rpoB, DNA-directed RNA polymerase subunit beta in Citrobacter rodentium [D2TTH1]

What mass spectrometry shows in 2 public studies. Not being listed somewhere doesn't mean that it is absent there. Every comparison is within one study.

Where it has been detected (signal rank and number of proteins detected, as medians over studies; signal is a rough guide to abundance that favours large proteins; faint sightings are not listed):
* colon epithelium (Mus musculus with Citrobacter rodentium)	rank 3100 of 6300 (1 study)

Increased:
* EpCAM+ colonic epithelial cells sorted from distal colon of C57BL/6 mice; wild-type C. rodentium-attached cells (6 dpi) vs uninfected: 24× (n=3)
* EpCAM+ colonic epithelial cells sorted from distal colon of C57BL/6 mice; CRM12 C. rodentium-attached cells (6 dpi) vs uninfected: 8.8× (n=3)
* EpCAM+ colonic epithelial cells sorted from distal colon of C57BL/6 mice; C. rodentium-attached vs non-attached cells, wild-type infection at 6 dpi: 10× (n=3)
* EpCAM+ colonic epithelial cells sorted from distal colon of C57BL/6 mice; C. rodentium-attached vs non-attached cells, CRM12 infection at 6 dpi: 4.3× (n=3)